Title: Small-molecule composition of mouse left ventricle after two weeks of daily vehicle dosing

Adult C57BL/6 mice received a daily vehicle (PBS) dose for two weeks, serving as controls in a study of cardiotoxicity from the tyrosine kinase inhibitors sunitinib and erlotinib. Left ventricular tissue was flash frozen, extracted and chemically derivatized (methoximation and trimethylsilylation) for non-targeted gas chromatography–mass spectrometry. This method detects small polar metabolites, free fatty acids and sterols, but some isomers cannot be distinguished and are reported as paired names.

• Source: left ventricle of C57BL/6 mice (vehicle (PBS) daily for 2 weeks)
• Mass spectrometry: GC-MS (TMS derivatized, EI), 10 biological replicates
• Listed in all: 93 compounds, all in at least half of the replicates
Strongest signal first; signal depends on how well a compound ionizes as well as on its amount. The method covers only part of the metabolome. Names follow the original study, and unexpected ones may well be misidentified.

Phosphoric acid; Taurine; Cholesterol; Lactic acid; Stearic acid; Hexose; Glutamic acid; Palmitic acid; AMP; Urea; myo-Inositol; Malic acid; Creatinine; Succinic acid; Glycerol: detected in 6 of 10; Glycerol 3-phosphate; Citric acid or Isocitric acid.
Aspartic acid; 2-Aminoadipic acid; Docosahexaenoic acid; Alanine; Lysine; Phosphoethanolamine; Glutamine; Fumaric acid; Linoleic acid; Serine; Pyrophosphate; Dehydroascorbic acid or 2-Oxoglutaric acid; Glycine; Hypotaurine; Campesterol; Threonine; Benzoic acid.
Pantothenic acid; Squalene; 3-Hydroxybutyric acid; Adenosine or Inosine; Arachidonic acid or Eicosapentaenoic acid; Hexose phosphate; Myristic acid or Pentadecanol; Oleic acid; Adenine; 1,5-Anhydroglucitol; Phenol; 2-Hydroxypyridine; Inositol 2-phosphate; Heptadecanoic acid or Octadecanol; Valine; Tyrosine; 6-Hydroxynicotinic acid.
Dehydroalanine; Phenylalanine; Arachidic acid or 1-Heneicosanol; Inosine or Adenosine: detected in 9 of 10; Methylphosphate; Spermidine; Pentadecanoic acid or Hexadecanol: detected in 9 of 10; Maleic acid: detected in 8 of 10; Nicotinamide; Pentitol; beta-Sitosterol: detected in 9 of 10; IMP: detected in 6 of 10; Ethanolamine; Homoserine; Disaccharide: detected in 9 of 10; Methionine; Pyruvic acid.
Hexanoic acid or Glycolic acid: detected in 6 of 10; alpha-Tocopherol; Leucine or Isoleucine: detected in 8 of 10; 1-Eicosanol or Nonadecanoic acid: detected in 7 of 10; Ketohexose; Hexitol; Ketopentose 5-phosphate: detected in 7 of 10; Uridine: detected in 5 of 10; 3-Phosphoglyceric acid; Pseudouridine: detected in 9 of 10; Erythritol or Threitol: detected in 7 of 10; Glycolic acid: detected in 5 of 10; Uric acid: detected in 7 of 10; Xanthine or CMP: detected in 6 of 10; Uracil: detected in 8 of 10; Hypoxanthine: detected in 9 of 10; Methylthioadenosine: detected in 8 of 10.
6-Methyluracil; 3-Indolelactic acid or Tryptophan: detected in 8 of 10; Methionine sulfoxide: detected in 5 of 10; Tryptamine or Norepinephrine: detected in 6 of 10; Phosphoenolpyruvic acid: detected in 7 of 10; Pyrrole-2-carboxylic acid: detected in 5 of 10; 2-Hydroxyglutaric acid: detected in 6 of 10; Behenic acid: detected in 5 of 10.

Taurine, the most abundant free amino acid in heart muscle, ranks near the top with lactate, cholesterol, glutamate and TCA-cycle acids such as malate, succinate and citrate. The high free phosphate partly reflects breakdown of phosphorylated metabolites during sample preparation and derivatization. Plant sterols such as campesterol and beta-sitosterol most likely come from the chow diet.